Title: Proteome of the mouse m-ICcl2 small intestinal epithelial cell line (rows 1–329 of 3625)

m-ICcl2 is an immortalised mouse cell line derived from small intestinal crypt epithelium and is widely used as a cultured model of the intestinal epithelium. In this study, however, its proteome clustered closer to embryonic fibroblasts than to intestinal epithelium or epithelial organoids, and it lacked inflammasome components such as ASC that organoids express. Untreated cells grown in a hormone-supplemented medium with a low serum content were analysed by label-free SWATH mass spectrometry.

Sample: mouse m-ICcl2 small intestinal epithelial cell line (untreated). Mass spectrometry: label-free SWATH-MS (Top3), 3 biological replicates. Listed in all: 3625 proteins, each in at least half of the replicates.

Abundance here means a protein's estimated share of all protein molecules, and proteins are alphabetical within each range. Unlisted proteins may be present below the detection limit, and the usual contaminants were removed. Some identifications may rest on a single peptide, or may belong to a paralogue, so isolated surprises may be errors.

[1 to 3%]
Histone H4 (H4c1) [P62806]; Vimentin (Vim) [P20152].

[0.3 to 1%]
Annexin A2 (Anxa2) [P07356]; ATP synthase F(1) complex subunit alpha, mitochondrial (Atp5f1a) [Q03265]; ATP synthase F(1) complex catalytic subunit beta, mitochondrial (Atp5f1b) [P56480]; Elongation factor 1-alpha 1 (Eef1a1) [P10126]; Elongation factor 2 (Eef2) [P58252]; Glyceraldehyde-3-phosphate dehydrogenase (Gapdh) [P16858]; Heat shock protein HSP 90-alpha (Hsp90aa1) [P07901]; Heat shock protein HSP 90-beta (Hsp90ab1) [P11499]; Endoplasmin (Hsp90b1) [P08113]; Heat shock cognate 71 kDa protein (Hspa8) [P63017]; Keratin, type II cytoskeletal 8 (Krt8) [P11679]; Galectin-1 (Lgals1) [P16045]; Malate dehydrogenase, mitochondrial (Mdh2) [P08249]; Profilin-1 (Pfn1) [P62962]; Pyruvate kinase PKM (Pkm) [P52480]; Peptidyl-prolyl cis-trans isomerase A (Ppia) [P17742]; Peroxiredoxin-1 (Prdx1) [P35700]; Protein S100-A6 (S100a6) [P14069]; Solute carrier family 25 member 3 (Slc25a3) [Q8VEM8]; Transketolase (Tkt) [P40142]; 14-3-3 protein zeta/delta (Ywhaz) [P63101].

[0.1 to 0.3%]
Aconitate hydratase, mitochondrial (Aco2) [Q99KI0]; Beta-actin-like protein 2 (Actbl2) [Q8BFZ3]; Adenosylhomocysteinase (Ahcy) [P50247]; Albumin (Alb) [P07724]; Fructose-bisphosphate aldolase A (Aldoa) [P05064]; Annexin A1 (Anxa1) [P10107]; Annexin A3 (Anxa3) [O35639]; Annexin A4 (Anxa4) [P97429]; Annexin A5 (Anxa5) [P48036]; Rho GDP-dissociation inhibitor 1 (Arhgdia) [Q99PT1]; Beta-arrestin-2 (Arrb2) [Q91YI4]; Sodium/potassium-transporting ATPase subunit alpha-1 (Atp1a1) [Q8VDN2]; ATP synthase peripheral stalk subunit OSCP, mitochondrial (Atp5po) [Q9DB20]; Barrier-to-autointegration factor (Banf1) [O54962]; Calreticulin (Calr) [P14211]; Calnexin (Canx) [P35564].
Coiled-coil domain-containing protein 25 (Ccdc25) [Q78PG9]; T-complex protein 1 subunit beta (Cct2) [P80314]; T-complex protein 1 subunit gamma (Cct3) [P80318]; T-complex protein 1 subunit delta (Cct4) [P80315]; T-complex protein 1 subunit zeta (Cct6a) [P80317]; T-complex protein 1 subunit eta (Cct7) [P80313]; T-complex protein 1 subunit theta (Cct8) [P42932]; Cofilin-1 (Cfl1) [P18760]; Chloride intracellular channel protein 1 (Clic1) [Q9Z1Q5]; Clathrin heavy chain 1 (Cltc) [Q68FD5]; Citrate synthase, mitochondrial (Cs) [Q9CZU6]; Cathepsin D (Ctsd) [P18242]; NADH-cytochrome b5 reductase 3 (Cyb5r3) [Q9DCN2]; Probable ATP-dependent RNA helicase DDX5 (Ddx5) [Q61656]; Elongation factor 1-beta (Eef1b) [O70251]; Elongation factor 1-delta (Eef1d) [P57776].
Elongation factor 1-gamma (Eef1g) [Q9D8N0]; Eukaryotic initiation factor 4A-I (Eif4a1) [P60843]; Eukaryotic initiation factor 4A-III (Eif4a3) [Q91VC3]; Alpha-enolase (Eno1) [P17182]; Epiplakin (Eppk1) [Q8R0W0]; S-formylglutathione hydrolase (Esd) [Q9R0P3]; Ezrin (Ezr) [P26040]; Ubiquitin-like FUBI-ribosomal protein eS30 fusion protein (Fau) [P62862]; Glutamate dehydrogenase 1, mitochondrial (Glud1) [P26443]; Aspartate aminotransferase, mitochondrial (Got2) [P05202]; Gelsolin (Gsn) [P13020]; Glutathione reductase, mitochondrial (Gsr) [P47791]; Glutathione S-transferase Mu 1 (Gstm1) [P10649]; Glutathione S-transferase P 1 (Gstp1) [P19157]; Histone H1.0 (H1-0) [P10922]; Histone H1.4 (H1-4) [P43274].
Histone H1.5 (H1-5) [P43276]; Heterogeneous nuclear ribonucleoprotein A1 (Hnrnpa1) [P49312]; Heterogeneous nuclear ribonucleoproteins A2/B1 (Hnrnpa2b1) [O88569]; Heterogeneous nuclear ribonucleoprotein A3 (Hnrnpa3) [Q8BG05]; Heterogeneous nuclear ribonucleoprotein A/B (Hnrnpab) [Q99020]; Heterogeneous nuclear ribonucleoproteins C1/C2 (Hnrnpc) [Q9Z204]; Heterogeneous nuclear ribonucleoprotein F (Hnrnpf) [Q9Z2X1]; Heterogeneous nuclear ribonucleoprotein K (Hnrnpk) [P61979]; Heterogeneous nuclear ribonucleoprotein M (Hnrnpm) [Q9D0E1]; Heterogeneous nuclear ribonucleoprotein U (Hnrnpu) [Q8VEK3]; Endoplasmic reticulum chaperone BiP (Hspa5) [P20029]; Stress-70 protein, mitochondrial (Hspa9) [P38647]; 60 kDa heat shock protein, mitochondrial (Hspd1) [P63038]; 10 kDa heat shock protein, mitochondrial (Hspe1) [Q64433]; Isocitrate dehydrogenase [NADP] cytoplasmic (Idh1) [O88844]; Isocitrate dehydrogenase [NADP], mitochondrial (Idh2) [P54071].
Keratin, type I cytoskeletal 18 (Krt18) [P05784]; Keratin, type I cytoskeletal 20 (Krt20) [Q9D312]; L-lactate dehydrogenase A chain (Ldha) [P06151]; L-lactate dehydrogenase B chain (Ldhb) [P16125]; Prelamin-A/C (Lmna) [P48678]; Leucine-rich repeat-containing protein 59 (Lrrc59) [Q922Q8]; Malate dehydrogenase, cytoplasmic (Mdh1) [P14152]; Macrophage migration inhibitory factor (Mif) [P34884]; Moesin (Msn) [P26041]; Myosin-7B (Myh7b) [A2AQP0]; Myosin-9 (Myh9) [Q8VDD5]; Myosin regulatory light chain 12B (Myl12b) [Q3THE2]; Myosin light polypeptide 6 (Myl6) [Q60605]; Myosin light chain 6B (Myl6b) [Q8CI43]; Nucleolin (Ncl) [P09405]; Nucleophosmin (Npm1) [Q61937].
Protein disulfide-isomerase (P4hb) [P09103]; Proliferation-associated protein 2G4 (Pa2g4) [P50580]; Polyadenylate-binding protein 1 (Pabpc1) [P29341]; Poly(rC)-binding protein 1 (Pcbp1) [P60335]; Poly(rC)-binding protein 2 (Pcbp2) [Q61990]; Proliferating cell nuclear antigen (Pcna) [P17918]; Protein disulfide-isomerase A3 (Pdia3) [P27773]; Protein disulfide-isomerase A6 (Pdia6) [Q922R8]; Phosphatidylethanolamine-binding protein 1 (Pebp1) [P70296]; Phosphoglycerate mutase 1 (Pgam1) [Q9DBJ1]; Phosphoglycerate kinase 1 (Pgk1) [P09411]; Prohibitin 1 (Phb1) [P67778]; Prohibitin-2 (Phb2) [O35129]; D-3-phosphoglycerate dehydrogenase (Phgdh) [Q61753]; Peroxiredoxin-2 (Prdx2) [Q61171]; Peroxiredoxin-6 (Prdx6) [O08709].
Prolyl endopeptidase (Prep) [Q9QUR6]; Prosaposin (Psap) [Q61207]; Phosphoserine aminotransferase (Psat1) [Q99K85]; Prostaglandin E synthase 3 (Ptges3) [Q9R0Q7]; Small ribosomal subunit protein RACK1 (Rack1) [P68040]; GTP-binding nuclear protein Ran (Ran) [P62827]; 2-iminobutanoate/2-iminopropanoate deaminase (Rida) [P52760]; Large ribosomal subunit protein uL1 (Rpl10a) [P53026]; Large ribosomal subunit protein uL5 (Rpl11) [Q9CXW4]; Large ribosomal subunit protein uL11 (Rpl12) [P35979]; Large ribosomal subunit protein eL13 (Rpl13) [P47963]; Large ribosomal subunit protein uL13 (Rpl13a) [P19253]; Large ribosomal subunit protein eL14 (Rpl14) [Q9CR57]; Large ribosomal subunit protein eL15 (Rpl15) [Q9CZM2]; Large ribosomal subunit protein uL22 (Rpl17) [Q9CPR4]; Large ribosomal subunit protein eL18 (Rpl18) [P35980].
Large ribosomal subunit protein eL20 (Rpl18a) [P62717]; Large ribosomal subunit protein eL21 (Rpl21) [O09167]; Large ribosomal subunit protein eL22 (Rpl22) [P67984]; Large ribosomal subunit protein uL14 (Rpl23) [P62830]; Large ribosomal subunit protein uL23 (Rpl23a) [P62751]; Large ribosomal subunit protein eL24 (Rpl24) [Q8BP67]; Large ribosomal subunit protein uL24 (Rpl26) [P61255]; Large ribosomal subunit protein eL27 (Rpl27) [P61358]; Large ribosomal subunit protein uL15 (Rpl27a) [P14115]; Large ribosomal subunit protein eL30 (Rpl30) [P62889]; Large ribosomal subunit protein eL31 (Rpl31) [P62900]; Large ribosomal subunit protein eL34 (Rpl34) [Q9D1R9]; Large ribosomal subunit protein eL33 (Rpl35a) [O55142]; Large ribosomal subunit protein eL36 (Rpl36) [P47964]; Large ribosomal subunit protein uL4 (Rpl4) [Q9D8E6]; Large ribosomal subunit protein uL18 (Rpl5) [P47962].
Large ribosomal subunit protein eL6 (Rpl6) [P47911]; Large ribosomal subunit protein uL30 (Rpl7) [P14148]; Large ribosomal subunit protein eL8 (Rpl7a) [P12970]; Large ribosomal subunit protein uL2 (Rpl8) [P62918]; Large ribosomal subunit protein uL10 (Rplp0) [P14869]; Large ribosomal subunit protein P1 (Rplp1) [P47955]; Large ribosomal subunit protein P2 (Rplp2) [P99027]; Small ribosomal subunit protein eS10 (Rps10) [P63325]; Small ribosomal subunit protein eS12 (Rps12) [P63323]; Small ribosomal subunit protein uS15 (Rps13) [P62301]; Small ribosomal subunit protein uS11 (Rps14) [P62264]; Small ribosomal subunit protein uS8 (Rps15a) [P62245]; Small ribosomal subunit protein uS9 (Rps16) [P14131]; Small ribosomal subunit protein uS13 (Rps18) [P62270]; Small ribosomal subunit protein eS19 (Rps19) [Q9CZX8]; Small ribosomal subunit protein uS5 (Rps2) [P25444].
Small ribosomal subunit protein uS10 (Rps20) [P60867]; Small ribosomal subunit protein eS21 (Rps21) [Q9CQR2]; Small ribosomal subunit protein eS25 (Rps25) [P62852]; Small ribosomal subunit protein eS26 (Rps26) [P62855]; Small ribosomal subunit protein eS28 (Rps28) [P62858]; Small ribosomal subunit protein uS3 (Rps3) [P62908]; Small ribosomal subunit protein eS1 (Rps3a) [P97351]; Small ribosomal subunit protein eS4 (Rps4x) [P62702]; Small ribosomal subunit protein eS6 (Rps6) [P62754]; Small ribosomal subunit protein eS7 (Rps7) [P62082]; Small ribosomal subunit protein eS8 (Rps8) [P62242]; Small ribosomal subunit protein uS4 (Rps9) [Q6ZWN5]; Small ribosomal subunit protein uS2 (Rpsa) [P14206]; Reticulon-4 (Rtn4) [Q99P72]; Protein S100-A10 (S100a10) [P08207]; Serpin H1 (Serpinh1) [P19324].
Protein SET (Set) [Q9EQU5]; Serine hydroxymethyltransferase, cytosolic (Shmt1) [P50431]; ADP/ATP translocase 1 (Slc25a4) [P48962]; ADP/ATP translocase 2 (Slc25a5) [P51881]; Small nuclear ribonucleoprotein Sm D3 (Snrpd3) [P62320]; Superoxide dismutase [Cu-Zn] (Sod1) [P08228]; Serine/arginine-rich splicing factor 3 (Srsf3) [P84104]; Hsc70-interacting protein (St13) [Q99L47]; Stress-induced-phosphoprotein 1 (Stip1) [Q60864]; Sulfotransferase 1 family member D1 (Sult1d1) [Q3UZZ6]; Transgelin-2 (Tagln2) [Q9WVA4]; T-complex protein 1 subunit alpha (Tcp1) [P11983]; Protein-glutamine gamma-glutamyltransferase 2 (Tgm2) [P21981]; Triosephosphate isomerase (Tpi1) [P17751]; Translationally-controlled tumor protein (Tpt1) [P63028]; Tubulin beta-5 chain (Tubb5) [P99024].
Thioredoxin (Txn) [P10639]; Thioredoxin reductase 1, cytoplasmic (Txnrd1) [Q9JMH6]; Ubiquitin-like modifier-activating enzyme 1 (Uba1) [Q02053]; Ubiquitin-conjugating enzyme E2 N (Ube2n) [P61089]; Transitional endoplasmic reticulum ATPase (Vcp) [Q01853]; Non-selective voltage-gated ion channel VDAC1 (Vdac1) [Q60932]; Non-selective voltage-gated ion channel VDAC2 (Vdac2) [Q60930]; 14-3-3 protein beta/alpha (Ywhab) [Q9CQV8]; 14-3-3 protein epsilon (Ywhae) [P62259]; 14-3-3 protein theta (Ywhaq) [P68254].

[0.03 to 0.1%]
Alanine--tRNA ligase, cytoplasmic (Aars1) [Q8BGQ7]; ATP-citrate synthase (Acly) [Q91V92]; Alpha-actinin-1 (Actn1) [Q7TPR4]; Alpha-actinin-4 (Actn4) [P57780]; Actin-related protein 2 (Actr2) [P61161]; Aldo-keto reductase family 1 member B1 (Akr1b1) [P45376]; Adenine phosphoribosyltransferase (Aprt) [P08030]; Actin-related protein 2/3 complex subunit 4 (Arpc4) [P59999]; Bifunctional purine biosynthesis protein ATIC (Atic) [Q9CWJ9]; ATP synthase F(1) complex subunit gamma, mitochondrial (Atp5f1c) [Q91VR2]; ATP synthase F(1) complex subunit delta, mitochondrial (Atp5f1d) [Q9D3D9]; ATP synthase F(0) complex subunit f, mitochondrial (Atp5mf) [P56135]; Carbonic anhydrase 2 (Ca2) [P00920]; T-complex protein 1 subunit epsilon (Cct5) [P80316]; Clathrin light chain A (Clta) [O08585]; Cytosolic non-specific dipeptidase (Cndp2) [Q9D1A2]; Calponin-3 (Cnn3) [Q9DAW9]; Catechol O-methyltransferase (Comt) [O88587]; Coronin-1B (Coro1b) [Q9WUM3]; Cytochrome c oxidase subunit 4 isoform 1, mitochondrial (Cox4i1) [P19783].
Cytochrome c oxidase subunit 5B, mitochondrial (Cox5b) [P19536]; Cathepsin B (Ctsb) [P10605]; Src substrate cortactin (Cttn) [Q60598]; Cytochrome c, somatic (Cycs) [P62897]; Dolichyl-diphosphooligosaccharide--protein glycosyltransferase 48 kDa subunit (Ddost) [O54734]; Nucleolar RNA helicase 2 (Ddx21) [Q9JIK5]; Dihydrolipoyl dehydrogenase, mitochondrial (Dld) [O08749]; Dihydrolipoyllysine-residue succinyltransferase component of 2-oxoglutarate dehydrogenase complex, mitochondrial (Dlst) [Q9D2G2]; Dihydropyrimidinase-related protein 2 (Dpysl2) [O08553]; Elongation factor 1-alpha 2 (Eef1a2) [P62631]; Eukaryotic translation initiation factor 2 subunit 1 (Eif2s1) [Q6ZWX6]; Eukaryotic translation initiation factor 3 subunit C (Eif3c) [Q8R1B4]; Eukaryotic translation initiation factor 4B (Eif4b) [Q8BGD9]; ELAV-like protein 1 (Elavl1) [P70372]; Electron transfer flavoprotein subunit beta (Etfb) [Q9DCW4]; Fatty acid synthase (Fasn) [P19096]; Farnesyl pyrophosphate synthase (Fdps) [Q920E5]; Peptidyl-prolyl cis-trans isomerase FKBP4 (Fkbp4) [P30416]; Filamin-A (Flna) [Q8BTM8]; Filamin-B (Flnb) [Q80X90].
Ferritin light chain 1 (Ftl1) [P29391]; RNA-binding protein FUS (Fus) [P56959]; Neutral alpha-glucosidase AB (Ganab) [Q8BHN3]; Rab GDP dissociation inhibitor beta (Gdi2) [Q61598]; Hydroxyacyl-coenzyme A dehydrogenase, mitochondrial (Hadh) [Q61425]; Adenosine 5'-monophosphoramidase HINT1 (Hint1) [P70349]; Hydroxymethylglutaryl-CoA synthase, cytoplasmic (Hmgcs1) [Q8JZK9]; Heterogeneous nuclear ribonucleoprotein D0 (Hnrnpd) [Q60668]; Heterogeneous nuclear ribonucleoprotein L (Hnrnpl) [Q8R081]; Hypoxanthine-guanine phosphoribosyltransferase (Hprt1) [P00493]; Heat shock 70 kDa protein 4 (Hspa4) [Q61316]; Integrin alpha-3 (Itga3) [Q62470]; Integrin beta-1 (Itgb1) [P09055]; Far upstream element-binding protein 2 (Khsrp) [Q3U0V1]; Importin subunit beta-1 (Kpnb1) [P70168]; Lysosome-associated membrane glycoprotein 2 (Lamp2) [P17047]; Galectin-3 (Lgals3) [P16110]; Core histone macro-H2A.1 (Macroh2a1) [Q9QZQ8]; Adenylyltransferase and sulfurtransferase MOCS3 (Mocs3) [A2BDX3]; Cytochrome c oxidase subunit 2 (Mtco2) [P00405].
Major vault protein (Mvp) [Q9EQK5]; Myb-binding protein 1A (Mybbp1a) [Q7TPV4]; Asparagine--tRNA ligase, cytoplasmic (Nars1) [Q8BP47]; Na(+)/H(+) exchange regulatory cofactor NHE-RF1 (Nherf1) [P70441]; Nucleoside diphosphate kinase A (Nme1) [P15532]; Nucleoside diphosphate kinase B (Nme2) [Q01768]; Non-POU domain-containing octamer-binding protein (Nono) [Q99K48]; Parkinson disease protein 7 homolog (Park7) [Q99LX0]; Phosphoenolpyruvate carboxykinase [GTP], mitochondrial (Pck2) [Q8BH04]; Pyruvate dehydrogenase E1 component subunit alpha, somatic form, mitochondrial (Pdha1) [P35486]; Pyruvate dehydrogenase E1 component subunit beta, mitochondrial (Pdhb) [Q9D051]; Protein disulfide-isomerase A4 (Pdia4) [P08003]; 6-phosphogluconate dehydrogenase, decarboxylating (Pgd) [Q9DCD0]; Plectin (Plec) [Q9QXS1]; NADPH--cytochrome P450 reductase (Por) [P37040]; Peptidyl-prolyl cis-trans isomerase B (Ppib) [P24369]; Histone-lysine N-methyltransferase PRDM16 (Prdm16) [A2A935]; Peroxiredoxin-5, mitochondrial (Prdx5) [P99029]; Proteasome subunit alpha type-4 (Psma4) [Q9R1P0]; Proteasome subunit beta type-1 (Psmb1) [O09061].
26S proteasome regulatory subunit 6B (Psmc4) [P54775]; Polypyrimidine tract-binding protein 1 (Ptbp1) [P17225]; Pituitary tumor-transforming gene 1 protein-interacting protein (Pttg1ip) [Q8R143]; Ras-related protein Rab-7a (Rab7a) [P51150]; Ribonuclease inhibitor (Rnh1) [Q91VI7]; Large ribosomal subunit protein eL19 (Rpl19) [P84099]; Large ribosomal subunit protein uL3 (Rpl3) [P27659]; Large ribosomal subunit protein eL32 (Rpl32) [P62911]; Large ribosomal subunit protein uL29 (Rpl35) [Q6ZWV7]; Large ribosomal subunit protein eL42 (Rpl36a) [P83882]; Dolichyl-diphosphooligosaccharide--protein glycosyltransferase subunit 1 (Rpn1) [Q91YQ5]; Small ribosomal subunit protein uS17 (Rps11) [P62281]; Small ribosomal subunit protein uS12 (Rps23) [P62267]; Small ribosomal subunit protein eS24 (Rps24) [P62849]; Small ribosomal subunit protein uS7 (Rps5) [P97461]; Protein S100-A11 (S100a11) [P50543]; SERPINE1 mRNA-binding protein 1 (Serbp1) [Q9CY58]; Serpin B6 (Serpinb6) [Q60854]; Splicing factor, proline- and glutamine-rich (Sfpq) [Q8VIJ6]; Small nuclear ribonucleoprotein Sm D2 (Snrpd2) [P62317].
Small nuclear ribonucleoprotein E (Snrpe) [P62305]; NHP2-like protein 1 (Snu13) [Q9D0T1]; Serine/arginine-rich splicing factor 1 (Srsf1) [Q6PDM2]; Serine/arginine-rich splicing factor 2 (Srsf2) [Q62093]; Serine/arginine-rich splicing factor 7 (Srsf7) [Q8BL97]; Heterogeneous nuclear ribonucleoprotein Q (Syncrip) [Q7TMK9]; Transaldolase (Taldo1) [Q93092]; TAR DNA-binding protein 43 (Tardbp) [Q921F2]; Tudor domain-containing protein 1 (Tdrd1) [Q99MV1]; Lamina-associated polypeptide 2, isoforms beta/delta/epsilon/gamma (Tmpo) [Q61029]; Tropomyosin alpha-1 chain (Tpm1) [P58771]; Tropomyosin alpha-3 chain (Tpm3) [P21107]; Tropomyosin alpha-4 chain (Tpm4) [Q6IRU2]; Transcription intermediary factor 1-beta (Trim28) [Q62318]; Elongation factor Tu, mitochondrial (Tufm) [Q8BFR5]; UDP-N-acetylhexosamine pyrophosphorylase-like protein 1 (Uap1l1) [Q3TW96]; Cytochrome b-c1 complex subunit 1, mitochondrial (Uqcrc1) [Q9CZ13]; Vesicle-associated membrane protein-associated protein A (Vapa) [Q9WV55]; Valine--tRNA ligase (Vars1) [Q9Z1Q9]; 14-3-3 protein eta (Ywhah) [P68510].

Alongside typical housekeeping proteins such as glycolytic enzymes, chaperones, translation factors and ribosomal proteins, the cells contain the simple-epithelial keratins 8, 18 and 20. Vimentin is also among the most abundant proteins, which is common in immortalised epithelial lines.